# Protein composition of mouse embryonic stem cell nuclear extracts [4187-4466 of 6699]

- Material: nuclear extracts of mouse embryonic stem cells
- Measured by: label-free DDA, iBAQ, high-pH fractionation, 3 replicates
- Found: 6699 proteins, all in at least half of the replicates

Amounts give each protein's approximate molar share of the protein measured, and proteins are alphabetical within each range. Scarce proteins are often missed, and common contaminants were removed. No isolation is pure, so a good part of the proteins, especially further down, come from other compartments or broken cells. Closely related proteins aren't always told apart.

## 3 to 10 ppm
L-aminoadipate-semialdehyde dehydrogenase-phosphopantetheinyl transferase (Aasdhppt) [Q9CQF6]: known location: cytoplasm and cytosol; Acetyl-CoA acetyltransferase, cytosolic (Acat2) [Q8CAY6]: known location: cytoplasm and cytosol; AarF domain-containing protein kinase 1 (Adck1) [Q9D0L4]: known location: mitochondrion; Allograft inflammatory factor 1-like (Aif1l) [Q9EQX4]: known location: cytoplasm and cytoskeleton; A kinase anchor protein 9 (Akap9) [E9QQ10]; AP-3 complex subunit sigma-2 (Ap3s2) [Q8BSZ2]: known location: Golgi and cytoplasmic vesicle membrane; Amyloid beta precursor protein binding family B member 1 (Apbb1) [Q9QXJ1]: known location: cell membrane and cytoplasm; Apolipoprotein E (Apoe) [P08226]: known location: secreted and extracellular space; Rho GTPase-activating protein 12 (Arhgap12) [Q8C0D4]; Rho GTPase-activating protein 23 (Arhgap23) [Q69ZH9]; Rho guanine nucleotide exchange factor 1 (Arhgef1) [Q61210]: known location: cytoplasm and membrane; Rho guanine nucleotide exchange factor 18 (Arhgef18) [Q6P9R4]: known location: cytoplasm and cytoskeleton; Protein ARK2N (Ark2n) [Q8BH50]: known location: nucleus; Armadillo repeat-containing X-linked protein 1 (Armcx1) [Q9CX83]: known location: mitochondrion.
Aryl hydrocarbon receptor nuclear translocator (Arnt) [P53762]: known location: nucleus; Histone chaperone ASF1B (Asf1b) [Q9DAP7]: known location: nucleus and cytoplasm; Renin receptor (Atp6ap2) [Q9CYN9]: known location: endoplasmic reticulum and lysosome; Ataxin-3 (Atxn3) [Q9CVD2]: known location: nucleus and lysosome; Calpain-1 catalytic subunit (Capn1) [O35350]: known location: cytoplasm and cell membrane; Calpain small subunit 1 (Capns1) [O88456]: known location: cytoplasm and cell membrane; Histone-arginine methyltransferase CARM1 (Carm1) [Q9WVG6]: known location: nucleus and cytoplasm; Peripheral plasma membrane protein CASK (Cask) [O70589]: known location: nucleus and cytoplasm; Caspase-3 (Casp3) [P70677]: known location: cytoplasm; Coiled-coil domain-containing protein 102A (Ccdc102a) [Q3TMW1]; Coiled-coil domain-containing protein 112 (Ccdc112) [A0AUP1]: known location: cytoplasm and cytoskeleton; Coiled-coil domain-containing protein 71 (Ccdc71) [Q8VEG0]; Coiled-coil domain-containing protein 90B, mitochondrial (Ccdc90b) [Q8C3X2]: known location: mitochondrion; Cerebral cavernous malformations protein 2 homolog (Ccm2) [Q8K2Y9]: known location: cytoplasm.
Cyclin-C (Ccnc) [Q8CAS3]; Ubiquitin-conjugating enzyme E2 R1 (Cdc34) [Q8CFI2]: known location: cytoplasm and nucleus; CDP-diacylglycerol--inositol 3-phosphatidyltransferase (Cdipt) [Q8VDP6]: known location: endoplasmic reticulum and cell membrane; Cyclin-dependent kinase 4 (Cdk4) [P30285]: known location: cytoplasm and nucleus; Protein CEBPZOS (Cebpzos) [Q8BTE5]: known location: mitochondrion; Major centromere autoantigen B (Cenpb) [P27790]: known location: nucleus and chromosome; Centrosomal protein of 152 kDa (Cep152) [A2AUM9]: known location: cytoplasm and cytoskeleton; Centrosomal protein 192 (Cep192) [E9Q4Y4]; Centrosomal protein of 44 kDa (Cep44) [Q5HZK1]: known location: cytoplasm and cytoskeleton; Centrosomal protein of 72 kDa (Cep72) [Q9D3R3]: known location: cytoplasm and cytoskeleton; Ceramide synthase 2 (Cers2) [Q924Z4]: known location: endoplasmic reticulum; Chromodomain helicase DNA binding protein 3 (Chd3) [B1AR17]; Chromodomain-helicase-DNA-binding protein 6 (Chd6) [A3KFM7]: known location: nucleus and nucleoplasm; Serine/threonine-protein kinase Chk2 (Chek2) [Q9Z265]: known location: nucleus and pml body.
Chitinase domain-containing protein 1 (Chid1) [Q922Q9]: known location: secreted and lysosome; Cysteine and histidine-rich domain-containing protein 1 (Chordc1) [Q9D1P4]; Cytosolic iron-sulfur assembly component 2B (Ciao2b) [Q9D187]: known location: nucleus and cytoplasm; CDGSH iron-sulfur domain-containing protein 2 (Cisd2) [Q9CQB5]: known location: endoplasmic reticulum and mitochondrion; Lipid scramblase CLPTM1L (Clptm1l) [Q8BXA5]: known location: endoplasmic reticulum; Collagen alpha-1(XVIII) chain (Col18a1) [P39061]: known location: secreted and extracellular space; Coactosin-like protein (Cotl1) [Q9CQI6]: known location: cytoplasm and cytoskeleton; Cytochrome c oxidase assembly protein COX11, mitochondrial (Cox11) [Q6P8I6]: known location: mitochondrion; Teratocarcinoma-derived growth factor (Cripto) [P51865]: known location: cell membrane and secreted; Cartilage-associated protein (Crtap) [Q9CYD3]: known location: secreted and extracellular space; RNA polymerase II subunit A C-terminal domain phosphatase (Ctdp1) [Q7TSG2]: known location: nucleus and cytoplasm; Procathepsin L (Ctsl) [P06797]: known location: lysosome and apical cell membrane; Homeobox protein cut-like (Cux1) [H3BJQ9]; Disheveled-associated activator of morphogenesis 1 (Daam1) [Q8BPM0]: known location: cytoplasm and cytoskeleton.
DDB1- and CUL4-associated factor 4 (Dcaf4) [Q99LF7]; DCN1-like protein 3 (Dcun1d3) [Q8K0V2]: known location: cell membrane and cytoplasm; N(G),N(G)-dimethylarginine dimethylaminohydrolase 1 (Ddah1) [Q9CWS0]; DENN domain-containing protein 2B (Dennd2b) [Q924W7]: known location: cytoplasm and cell cortex; DEP domain-containing protein 7 (Depdc7) [Q91WS7]; Protein DGCR6 (Dgcr6) [O35347]; Dehydrogenase/reductase SDR family member 13 (Dhrs13) [Q5SS80]: known location: secreted; Developmentally-regulated GTP-binding protein 2 (Drg2) [Q9QXB9]: known location: nucleus and cytoplasm; Transcription factor E2F6 (E2f6) [O54917]: known location: nucleus; Elongation factor-like GTPase 1 (Efl1) [Q8C0D5]; Early growth response protein 1 (Egr1) [P08046]: known location: nucleus and cytoplasm; Peroxisomal bifunctional enzyme (Ehhadh) [Q9DBM2]: known location: peroxisome; Translation initiation factor eIF2B subunit epsilon (Eif2b5) [Q8CHW4]: known location: cytoplasm and cytosol; Endonuclease G, mitochondrial (Endog) [O08600]: known location: mitochondrion.
Band 4.1-like protein 1 (Epb41l1) [Q9Z2H5]: known location: cytoplasm and cytoskeleton; DNA excision repair protein ERCC-6-like (Ercc6l) [Q8BHK9]: known location: chromosome and centromere; Endoplasmic reticulum-Golgi intermediate compartment protein 2 (Ergic2) [Q9CR89]: known location: endoplasmic reticulum and Golgi; Protein FAM193A (Fam193a) [Q8CGI1]; Protein FAM193B (Fam193b) [Q3U2K0]: known location: cytoplasm and nucleus; Protein FAM3A (Fam3a) [Q9D8T0]: known location: secreted; Protein FAM76A (Fam76a) [Q922G2]; Protein FAM83D (Fam83d) [Q9D7I8]: known location: cytoplasm and cytoskeleton; F-box only protein 11 (Fbxo11) [Q7TPD1]: known location: nucleus and chromosome; Four and a half LIM domains protein 3 (Fhl3) [Q9R059]: known location: nucleus and cytoplasm; Peptidyl-prolyl cis-trans isomerase FKBP9 (Fkbp9) [Q9Z247]: known location: endoplasmic reticulum; Alpha-(1,6)-fucosyltransferase (Fut8) [Q9WTS2]: known location: Golgi; Glucose-6-phosphate 1-dehydrogenase X (G6pdx) [Q00612]: known location: cytoplasm and cytosol; Glycine--tRNA ligase (Gars1) [Q9CZD3]: known location: cytoplasm and mitochondrion.
GAS2-like protein 3 (Gas2l3) [Q3UWW6]: known location: cytoplasm and cytoskeleton; GRIP and coiled-coil domain-containing protein 2 (Gcc2) [Q8CHG3]: known location: cytoplasm and Golgi; Gem-associated protein 6 (Gemin6) [Q9CX53]: known location: nucleus and nucleoplasm; DNA replication complex GINS protein SLD5 (Gins4) [Q99LZ3]: known location: nucleus and chromosome; Glutaredoxin-2, mitochondrial (Glrx2) [Q923X4]: known location: mitochondrion and nucleus; Glutaredoxin-related protein 5, mitochondrial (Glrx5) [Q80Y14]: known location: mitochondrion; Predicted gene 14419 (Gm2004) [A2ARL5]; Golgi integral membrane protein 4 (Golim4) [Q8BXA1]: known location: Golgi and endosome membrane; GPN-loop GTPase 1 (Gpn1) [Q8VCE2]: known location: cytoplasm and nucleus; Histone deacetylase 3 (Hdac3) [O88895]: known location: nucleus and chromosome; Adenosine 5'-monophosphoramidase HINT2 (Hint2) [Q9D0S9]: known location: mitochondrion; Signal peptide peptidase (Hm13) [Q9D8V0]: known location: endoplasmic reticulum and membrane; HCLS1-binding protein 3 (Hs1bp3) [Q3TC93]; Heat shock factor 2-binding protein (Hsf2bp) [Q9D4G2]: known location: cytoplasm and chromosome.
HSPB1-associated protein 1 (Hspbap1) [Q8BK58]: known location: cytoplasm; E3 ubiquitin-protein ligase HUWE1 (Huwe1) [Q7TMY8]: known location: cytoplasm and nucleus; Inhibitor of Bruton tyrosine kinase (Ibtk) [Q6ZPR6]: known location: cytoplasm and membrane; Isocitrate dehydrogenase [NADP] cytoplasmic (Idh1) [O88844]: known location: cytoplasm and cytosol; E3 ubiquitin-protein ligase Itchy (Itch) [Q8C863]: known location: cell membrane and cytoplasm; Inositol 1,4,5-trisphosphate-gated calcium channel ITPR3 (Itpr3) [P70227]: known location: endoplasmic reticulum and cytoplasmic vesicle; Transcription factor Jun (Jun) [P05627]: known location: nucleus; Krueppel-like factor 10 (Klf10) [O89091]: known location: nucleus; Histone-lysine N-methyltransferase KMT5C (Kmt5c) [Q6Q783]: known location: nucleus and chromosome; Outer kinetochore KNL1 complex subunit KNL1 (Knl1) [Q66JQ7]: known location: nucleus and chromosome; Keratin, type II cytoskeletal 7 (Krt7) [Q9DCV7]; Lon protease homolog 2, peroxisomal (Lonp2) [Q9DBN5]: known location: peroxisome; Leucine-rich repeat and calponin homology domain-containing protein 1 (Lrch1) [P62046]: known location: cytoplasm; Alpha-mannosidase 2 (Man2a1) [P27046]: known location: Golgi.
Microtubule-associated protein 6 (Map6) [Q7TSJ2]: known location: cytoplasm and cytoskeleton; Mitogen-activated protein kinase 3 (Mapk3) [Q63844]: known location: cytoplasm and nucleus; Muscleblind-like protein 1 (Mbnl1) [Q9JKP5]: known location: nucleus and cytoplasm; DNA helicase MCM8 (Mcm8) [Q9CWV1]: known location: nucleus and chromosome; DNA helicase MCM9 (Mcm9) [Q2KHI9]: known location: nucleus and chromosome; Mesoderm induction early response protein 2 (Mier2) [Q3U3N0]: known location: nucleus; Mitoguardin 1 (Miga1) [Q4QQM5]: known location: mitochondrion; rRNA methyltransferase 2, mitochondrial (Mrm2) [Q9CPY0]: known location: mitochondrion; Protein misato homolog 1 (Msto1) [Q2YDW2]: known location: mitochondrion and cytoplasm; Transcription termination factor 3, mitochondrial (Mterf3) [Q8R3J4]: known location: mitochondrion; Mitochondrial transcription rescue factor 1 (Mtres1) [Q9CQF4]: known location: mitochondrion; Major vault protein (Mvp) [Q9EQK5]: known location: cytoplasm and nucleus; N-alpha-acetyltransferase 11 (Naa11) [Q3UX61]: known location: cytoplasm and nucleus; Nuclear distribution protein nudE-like 1 (Ndel1) [Q9ERR1]: known location: cytoplasm and cytoskeleton.
Adaptin ear-binding coat-associated protein 2 (Necap2) [Q9D1J1]: known location: cytoplasmic vesicle and clathrin-coated vesicle membrane; Neurite extension and migration factor (Nexmif) [Q5DTT1]: known location: nucleus and cytoplasm; Nuclear factor of activated T-cells 5 (Nfat5) [Q9WV30]: known location: nucleus and cytoplasm; Protein NipSnap homolog 2 (Nipsnap2) [O55126]: known location: mitochondrion and cytoplasm; Nucleoside diphosphate kinase homolog 7 (Nme7) [Q9QXL8]: known location: cytoplasm and cytoskeleton; Nuclear receptor subfamily 2 group C member 2 (Nr2c2) [P49117]: known location: nucleus; Nurim (Nrm) [Q8VC65]: known location: nucleus; NudC domain-containing protein 3 (Nudcd3) [Q8R1N4]; ADP-sugar pyrophosphatase (Nudt5) [Q9JKX6]: known location: nucleus; Nucleoporin 62 C-terminal like (Nup62cl) [A2AG10]; 2'-5'-oligoadenylate synthase 1A (Oas1a) [P11928]: known location: cytoplasm and mitochondrion; Centriole and centriolar satellite protein OFD1 (Ofd1) [Q80Z25]: known location: cytoplasm and cytoskeleton; Platelet-activating factor acetylhydrolase IB subunit alpha2 (Pafah1b2) [Q61206]: known location: cytoplasm; Partitioning defective 6 homolog beta (Pard6b) [Q9JK83]: known location: cytoplasm and cell membrane.
Peptide deformylase, mitochondrial (Pdf) [S4R2K0]: known location: mitochondrion; Pyridoxal-dependent decarboxylase domain-containing protein 1 (Pdxdc1) [Q99K01]; Peroxisome biogenesis factor 10 (Pex10) [B1AUE5]: known location: peroxisome; Peroxisomal membrane protein PEX13 (Pex13) [Q9D0K1]: known location: peroxisome; Peroxisomal membrane protein PEX16 (Pex16) [Q91XC9]: known location: peroxisome; Phosphatidylinositol 4-kinase type 2-alpha (Pi4k2a) [Q2TBE6]: known location: Golgi and membrane raft; Phosphatidylinositol 4-kinase alpha (Pi4ka) [E9Q3L2]: known location: cytoplasm and cell membrane; Piezo-type mechanosensitive ion channel component (Piezo1) [E9PUQ9]; GPI ethanolamine phosphate transferase 3, catalytic subunit (Pigo) [Q9JJI6]: known location: endoplasmic reticulum; GPI-anchor transamidase component PIGT (Pigt) [Q8BXQ2]: known location: endoplasmic reticulum; Phosphatidylinositol 4-phosphate 3-kinase C2 domain-containing subunit alpha (Pik3c2a) [Q61194]: known location: cell membrane and cytoplasmic vesicle; 1-phosphatidylinositol 4,5-bisphosphate phosphodiesterase delta-1 (Plcd1) [Q8R3B1]; Mismatch repair endonuclease PMS2 (Pms2) [P54279]: known location: nucleus; Centrosomal protein POC5 (Poc5) [Q9DBS8]: known location: cytoplasm and cytoskeleton.
DNA polymerase subunit gamma-2 (Polg2) [Q9QZM2]: known location: mitochondrion; DNA-directed RNA polymerase III subunit RPC2 (Polr3b) [P59470]: known location: nucleus and cytoplasm; DNA-directed RNA polymerase III subunit RPC5 (Polr3e) [Q9CZT4]: known location: nucleus; DNA-directed RNA polymerase III subunit RPC8 (Polr3h) [Q9D2C6]: known location: nucleus; Protection of telomeres protein 1 (Pot1) [Q91WC1]: known location: nucleus and chromosome; POU domain, class 3, transcription factor 1 (Pou3f1) [P21952]: known location: nucleus; POU domain, class 4, transcription factor 2 (Pou4f2/Pou4f1) [Q63934]: known location: nucleus and cytoplasm; Prolyl endopeptidase-like (Prepl) [Q8C167]: known location: cytoplasm and cytosol; Serine/threonine-protein kinase D3 (Prkd3) [Q8K1Y2]: known location: cytoplasm and membrane; Proline-rich protein 3 (Prr3) [Q811B5]; 26S proteasome non-ATPase regulatory subunit 9 (Psmd9) [Q9CR00]; Proteasome activator complex subunit 1 (Psme1) [P97371]; Prostaglandin E synthase 2 (Ptges2) [Q8BWM0]: known location: Golgi and nucleus; Inactive tyrosine-protein kinase 7 (Ptk7) [Q8BKG3]: known location: membrane and cell junction.
Apoptosis-associated speck-like protein containing a CARD (Pycard) [Q9EPB4]: known location: cytoplasm and inflammasome; Uncharacterized protein C3orf38 homolog (Q3TTL0); Uncharacterized protein C14orf93 homolog (Q8K2W9): known location: secreted; R3H domain-containing protein 4 (R3hdm4) [Q4VBF2]: known location: nucleus; Ras-related protein Rab-23 (Rab23) [P35288]: known location: cell membrane and cytoplasm; Ras-related protein Rab-4A (Rab4a) [P56371]: known location: membrane and cytoplasm; Ras-related protein Rab-4B (Rab4b) [Q91ZR1]: known location: cell membrane and early endosome membrane; DNA repair protein RAD51 homolog 3 (Rad51c) [Q924H5]: known location: nucleus and cytoplasm; Helicase ARIP4 (Rad54l2) [Q99NG0]: known location: nucleus; Putative ribosome-binding factor A, mitochondrial (Rbfa) [Q6P3B9]: known location: mitochondrion; Rabenosyn-5 (Rbsn) [Q80Y56]: known location: cell membrane and early endosome membrane; Roquin-1 (Rc3h1) [Q4VGL6]: known location: cytoplasm and p-body; RCC1-like G exchanging factor-like protein (Rcc1l) [Q9CYF5]: known location: mitochondrion; Retinol dehydrogenase 11 (Rdh11) [Q9QYF1]: known location: endoplasmic reticulum.
ATP-dependent DNA helicase Q1 (Recql) [Q9Z129]: known location: nucleus; DNA-binding protein Rfx5 (Rfx5) [Q9JL61]: known location: nucleus; Regulatory factor X-associated protein (Rfxap) [Q8VCG9]: known location: nucleus; RING finger protein 214 (Rnf214) [Q8BFU3]; E3 ubiquitin-protein ligase RNF25 (Rnf25) [Q9QZR0]: known location: cytoplasm; Putative RNA polymerase II subunit B1 CTD phosphatase Rpap2 (Rpap2) [Q8VC34]: known location: cytoplasm and nucleus; Regulatory-associated protein of mTOR (Rptor) [Q8K4Q0]: known location: cytoplasm and lysosome; Ribonucleoside-diphosphate reductase subunit M2 (Rrm2) [P11157]: known location: cytoplasm and nucleus; RNA 3'-terminal phosphate cyclase (RtcA) [Q9D7H3]: known location: nucleus and nucleoplasm; Protein SAAL1 (Saal1) [Q9D2C2]: known location: nucleus; Phosphatidylinositol-3-phosphatase SAC1 (Sacm1l) [Q9EP69]: known location: endoplasmic reticulum and Golgi; Suppressor APC domain-containing protein 2 (Sapcd2) [Q9D818]: known location: cytoplasm and nucleus; Retinoid-inducible serine carboxypeptidase (Scpep1) [Q920A5]: known location: secreted; Protein transport protein Sec61 subunit alpha isoform 2 (Sec61a2) [Q9JLR1]: known location: endoplasmic reticulum.
Protein sel-1 homolog 1 (Sel1l) [Q9Z2G6]: known location: endoplasmic reticulum; Sentrin-specific protease 6 (Senp6) [Q6P7W0]: known location: nucleus; Superkiller complex protein 2 (Skic2) [Q6NZR5]: known location: nucleus and cytoplasm; SLAIN motif-containing protein 2 (Slain2) [Q8CI08]: known location: cytoplasm and cytoskeleton; Mitochondrial outer membrane protein SLC25A46 (Slc25a46) [Q9CQS4]: known location: mitochondrion; Mitochondrial nicotinamide adenine dinucleotide transporter SLC25A51 (Slc25a51) [Q5HZI9]: known location: mitochondrion; Zinc transporter 6 (Slc30a6) [Q8BJM5]: known location: Golgi; Solute carrier family 35 member B1 (Slc35b1) [P97858]: known location: endoplasmic reticulum; Y+L amino acid transporter 2 (Slc7a6) [Q8BGK6]: known location: cell membrane; Structure-specific endonuclease subunit SLX4 (Slx4) [Q6P1D7]: known location: nucleus; Nonsense-mediated mRNA decay factor SMG5 (Smg5) [Q6ZPY2]: known location: cytoplasm and nucleus; snRNA-activating protein complex subunit 3 (Snapc3) [Q9D2C9]: known location: nucleus; Superoxide dismutase [Mn], mitochondrial (Sod2) [P09671]: known location: mitochondrion; Sepiapterin reductase (Spr) [Q64105]: known location: cytoplasm.
SPRY domain-containing protein 7 (Spryd7) [Q3TFQ1]; Spectrin alpha chain, erythrocytic 1 (Spta1) [P08032]: known location: cytoplasm and cytoskeleton; SPT3, SAGA and STAGA complex component (Supt3) [Q8BVY4]; Histone-lysine N-methyltransferase SUV39H1 (Suv39h1) [O54864]: known location: nucleus and nucleoplasm; Synaptonemal complex central element protein 1 (Syce1) [Q9D495]: known location: nucleus and chromosome; Transforming acidic coiled-coil-containing protein 1 (Tacc1) [Q6Y685]: known location: cytoplasm and nucleus; TAF5-like RNA polymerase II p300/CBP-associated factor-associated factor 65 kDa subunit 5L (Taf5l) [Q91WQ5]: known location: nucleus; TatD DNase domain containing 2 (Tatdn2) [B7ZNL9]; Tubulin-specific chaperone A (Tbca) [P48428]: known location: cytoplasm and cytoskeleton; Testis development-related protein (Tdrp) [Q8C5P7]: known location: nucleus and cytoplasm; Poly(A) RNA polymerase GLD2 (Tent2) [Q91YI6]: known location: cytoplasm and nucleus; Dimethyladenosine transferase 2, mitochondrial (Tfb2m) [Q3TL26]: known location: mitochondrion; Trimethylguanosine synthase (Tgs1) [Q923W1]: known location: cytoplasm and nucleus; THUMP domain-containing protein 1 (Thumpd1) [Q99J36].
Fructose-2,6-bisphosphatase TIGAR (Tigar) [Q8BZA9]: known location: cytoplasm and nucleus; TIP41-like protein (Tiprl) [Q8BH58]: known location: cytoplasm; Transmembrane protein 120B (Tmem120b) [Q3TA38]: known location: nucleus; Transmembrane protein 192 (Tmem192) [Q9CXT7]: known location: lysosome and late endosome; Transmembrane protein 59 (Tmem59) [Q9QY73]: known location: late endosome membrane and lysosome; Transmembrane protein 87A (Tmem87a) [Q8BXN9]: known location: cell membrane and Golgi; Transmembrane and ubiquitin-like domain-containing protein 1 (Tmub1) [Q9JMG3]: known location: membrane and postsynaptic cell membrane; Thioredoxin-related transmembrane protein 1 (Tmx1) [Q8VBT0]: known location: endoplasmic reticulum and mitochondrion; Protein disulfide-isomerase TMX3 (Tmx3) [Q8BXZ1]: known location: endoplasmic reticulum; TNFAIP3-interacting protein 1 (Tnip1) [Q9WUU8]: known location: cytoplasm and nucleus; TOM1-like protein 1 (Tom1l1) [Q923U0]: known location: Golgi and endosome membrane; Transcriptional-regulating factor 1 (Trerf1) [Q8BXJ2]: known location: nucleus; Three-prime repair exonuclease 1 (Trex1) [Q91XB0]: known location: nucleus and cytoplasm; Tripartite motif-containing protein 2 (Trim2) [Q9ESN6]: known location: cytoplasm.
Activating signal cointegrator 1 (Trip4) [Q9QXN3]: known location: nucleus and cytoplasm; Tetratricopeptide repeat domain 13 (Ttc13) [A0A1L1SSC7]; Tetratricopeptide repeat protein 33 (Ttc33) [Q9D6K7]; Tubulin--tyrosine ligase-like protein 12 (Ttll12) [Q3UDE2]: known location: cytoplasm and midbody; Tubulin alpha-3 chain (Tuba3a) [P05214]: known location: cytoplasm and cytoskeleton; NEDD8-activating enzyme E1 catalytic subunit (Uba3) [Q8C878]; Ubiquitin-like modifier-activating enzyme 6 (Uba6) [Q8C7R4]; Ubiquitin-like domain-containing CTD phosphatase 1 (Ublcp1) [Q8BGR9]: known location: nucleus; Ubiquitin domain-containing protein 2 (Ubtd2) [Q6PGH0]: known location: cytoplasm; Ubiquinol-cytochrome c reductase complex assembly factor 2 (Uqcc2) [Q9CQY6]: known location: mitochondrion; Ubiquitin carboxyl-terminal hydrolase 16 (Usp16) [Q99LG0]: known location: nucleus and cytoplasm; Ubiquitin carboxyl-terminal hydrolase 30 (Usp30) [Q3UN04]: known location: mitochondrion; Ubiquitin carboxyl-terminal hydrolase 37 (Usp37) [Q8C0R0]: known location: nucleus and chromosome; Ubiquitin carboxyl-terminal hydrolase 8 (Usp8) [Q80U87]: known location: cytoplasm and nucleus.
Vacuolar protein sorting-associated protein 45 (Vps45) [P97390]: known location: Golgi and endosome membrane; Vacuolar protein sorting-associated protein 53 homolog (Vps53) [Q8CCB4]: known location: Golgi and endosome membrane; Vertnin (Vrtn) [Q3SYK4]: known location: nucleus; von Willebrand factor A domain-containing protein 5A (Vwa5a) [Q99KC8]; WD repeat-containing protein 20 (Wdr20) [Q3UWE6]; Methylosome protein WDR77 (Wdr77) [Q99J09]: known location: nucleus and cytoplasm; Wolframin (Wfs1) [P56695]: known location: endoplasmic reticulum and cytoplasmic vesicle; DNA repair protein complementing XP-A cells homolog (Xpa) [Q64267]: known location: nucleus; Zinc finger and BTB domain containing 12 (Zbtb12) [Q9Z150]; Zinc finger and BTB domain containing 21 (Zbtb21) [E9Q3R9]; Zinc finger and BTB domain-containing protein 24 (Zbtb24) [Q80X44]: known location: nucleus; Zinc finger and BTB domain-containing protein 3 (Zbtb3) [Q91X45]: known location: nucleus; Zinc finger protein 1 (Zfp1) [P08042]: known location: nucleus; Zinc finger protein 358 (Zfp358) [E9Q8M1].
Zinc finger protein 59 (Zfp59) [P16373]: known location: nucleus; Zinc finger protein 597 (Zfp597) [E9Q6S0]; Zinc finger protein 930 (Zfp930) [A0A1D5RM15]; Zinc finger protein 958 (Zfp958) [F6R9A8]; Zinc finger protein 961 (Zfp961) [E9Q9F0]; OTTMUSG00000016588 protein (Zfp970) [Q08BU3]; GATA-type zinc finger protein 1 (Zglp1) [Q1WG82]: known location: nucleus; Zinc finger matrin-type protein 5 (Zmat5) [Q9CQR5]: known location: nucleus; Zinc finger MIZ domain-containing protein 2 (Zmiz2) [Q8CIE2]: known location: nucleus; Zinc finger protein 639 (Znf639) [Q99KZ6]: known location: nucleus; Zinc finger protein 668 (Znf668) [Q8K2R5]: known location: nucleus; Zinc finger protein 865 (Znf865) [Q3U3I9]: known location: nucleus; Protein ZNRD2 (Znrd2) [P56873]: known location: cytoplasm; Zinc finger SWIM domain-containing protein 3 (Zswim3) [Q8CFL8].